Mcph1 Microcephalin, Mus musculus

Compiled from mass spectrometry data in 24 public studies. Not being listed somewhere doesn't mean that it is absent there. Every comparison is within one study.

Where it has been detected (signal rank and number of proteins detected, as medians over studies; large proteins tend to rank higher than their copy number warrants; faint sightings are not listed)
fetal liver HSPCs — rank 1100 of 3800 (1 study)
B cells — rank 3700 of 7500 (1 study)
Th2 cells — rank 3900 of 7200 (1 study)
E0771 cells — rank 3800 of 6000 (1 study)
CD8+ T cells — rank 4400 of 7300 (2 studies, 3800 to 5000)
embryonic stem cells — rank 4000 of 5700 (5 studies, 2900 to 5500)
B16-F10 cells — rank 5100 of 7400 (1 study)

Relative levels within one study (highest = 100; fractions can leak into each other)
fractions of neural stem cells: nucleus 100, whole 18, cytosol 14

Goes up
anti-IgM + anti-CD40 + IL-4 (40 h) vs naive, in B cells purified from lymph nodes of adult C57BL/6 mice: quantified only in IgM + CD40 + IL-4 (n=3)
anti-IgM + IL-4 (40 h) vs naive, in B cells purified from lymph nodes of adult C57BL/6 mice: quantified only in IgM + IL-4 (n=3)
CD3/CD28 stimulation for 48 h vs not stimulated, Foxk1 knockout, in CD8+ T cells from wild-type mice: 4.2× (n=4)
zygotene vs leptotene spermatocytes, in sorted male germ cells from mouse testis: 1.6× (n=3)

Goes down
Dot1l knockout vs wild type, in mouse CD8 T cells activated and expanded in culture for 8 days: 2.4× (n=4)
early diplotene vs late pachytene spermatocytes, in sorted male germ cells from mouse testis: quantified only in Late pachytene (n=3)

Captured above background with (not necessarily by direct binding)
TAF3 reader-BASU pull-down vs nuclear BASU alone, in streptavidin pull-downs of nuclear lysates from mouse embryonic stem cells expressing BASU-tagged constructs: 3.3× (n=4)
anti-NCAPH2 antibody pull-down vs rabbit IgG control, in anti-NCAPH2 antibody (Bethyl A302-276A) pull-downs from mouse E14 embryonic stem cells: 58× (n=4)
Ncaph2-FLAG pull-down vs untagged control, in anti-FLAG pull-downs from mouse E14 embryonic stem cells: 270× (n=4)

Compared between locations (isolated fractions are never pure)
nucleus vs whole cell input, in mouse neural stem cells: 5.2× higher (n=4)
nucleus vs cytosol, in mouse neural stem cells: 7.2× higher (n=4)

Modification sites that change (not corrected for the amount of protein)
S273 phosphorylation (Q7TT79): Ybx1 shRNA knockdown vs non-targeting shRNA, in mouse Ba/F3 pro-B cells expressing JAK2 V617F: 1.9× lower (n=4)
S327 phosphorylation (Q7TT79): day 3 vs day 1 after plating, wild-type Erk1, in mouse NIH3T3 cell clones stably expressing human Erk1: 2.6× lower (n=3)
S327 phosphorylation (Q7TT79): day 3 vs day 1 after plating, Erk1 R84H, in mouse NIH3T3 cell clones stably expressing human Erk1: 3.6× lower (n=3)
S327 phosphorylation (Q7TT79): day 3 vs day 1 after plating, Erk1 R84S, in mouse NIH3T3 cell clones stably expressing human Erk1: 3.1× lower (n=3)
S327 and/or S331 phosphorylation (Q7TT79): EPO vs untreated, wild-type JAK2, in mouse Ba/F3 pro-B cells expressing JAK2: 2.2× higher (n=4)
S358 phosphorylation (Q7TT79): JAK2 V617F vs wild-type JAK2, both untreated, in mouse Ba/F3 pro-B cells expressing JAK2: 1.9× lower (n=4)
S358 phosphorylation (Q7TT79): quizartinib (24 h) vs untreated, in mouse Ba/F3 cells expressing FLT3-ITD with the insertion in the juxtamembrane domain: 2.1× lower (n=4)
S552 phosphorylation (Q7TT79): ruxolitinib and EPO vs EPO alone, wild-type JAK2, in mouse Ba/F3 pro-B cells expressing JAK2: 1.9× lower (n=4)
T126 phosphorylation (Q7TT79): HBSS starvation (1 h) vs fed DMEM, in ULK1-re-expressing cells, in ULK1/ULK2 double knockout mouse embryonic fibroblasts: 2.2× lower (n=5)
T126 phosphorylation (Q7TT79): day 3 vs day 1 after plating, wild-type Erk1, in mouse NIH3T3 cell clones stably expressing human Erk1: 5× lower (n=3)
T126 phosphorylation (Q7TT79): day 3 vs day 1 after plating, Erk1 R84S, in mouse NIH3T3 cell clones stably expressing human Erk1: 4.6× lower (n=3)
T394 phosphorylation (Q7TT79): etoposide (0.5 µM, 4 h) vs untreated, in mouse embryonic stem cells grown in SILAC medium: 2.1× higher (n=2)